**Drosophila melanogaster Prp39 (Pre-mRNA-processing factor 39)**

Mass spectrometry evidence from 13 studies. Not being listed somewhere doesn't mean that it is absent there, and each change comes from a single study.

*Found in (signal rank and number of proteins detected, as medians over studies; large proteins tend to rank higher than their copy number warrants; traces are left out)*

* prepupa	#570 of 6900 (1 study)
* S2R+ cells	#500 of 4200 (1 study)
* preblastoderm embryo extract	#1000 of 2500 (1 study)
* larva	#1900 of 5100 (2 studies, 700 to 3100)
* testis	#2100 of 5700 (1 study)
* head	#2400 of 5800 (2 studies, 2300 to 2500)

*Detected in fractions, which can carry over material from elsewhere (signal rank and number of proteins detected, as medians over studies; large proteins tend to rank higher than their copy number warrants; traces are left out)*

* L2-4 cells, final pellet	#580 of 3300 (1 study)
* embryo, nucleus	#910 of 3600 (1 study)

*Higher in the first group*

* whole-body extracts of adult Drosophila melanogaster; DJ-1beta knockout vs wild type: quantified only in DJ-1beta KO (n=3)

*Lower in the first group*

* dissected guts of adult female Drosophila melanogaster; P. entomophila infection (16 h) vs uninfected: 1.5× (n=5)

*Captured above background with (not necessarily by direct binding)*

* NeutrAvidin pull-downs of biotinylated proteins from fat body of Drosophila melanogaster larvae 6 h after wing imaginal disc ablation; cytosolic V5-TurboID vs lacZ without TurboID: quantified only in cytosolic V5-TurboID (n=3)
* NeutrAvidin pull-downs of biotinylated proteins from fat body of Drosophila melanogaster larvae 0 h after wing imaginal disc ablation; cytosolic V5-TurboID vs lacZ without TurboID: quantified only in cytosolic V5-TurboID (n=3)
* oligo-dT polyA+ RNA pull-downs from Drosophila S2 cells; UV crosslinked vs non-crosslinked: quantified only in UV (n=3)
* oligo-dT polyA+ RNA pull-downs from Drosophila S2 cells; formaldehyde crosslinked vs non-crosslinked: quantified only in FA (n=3)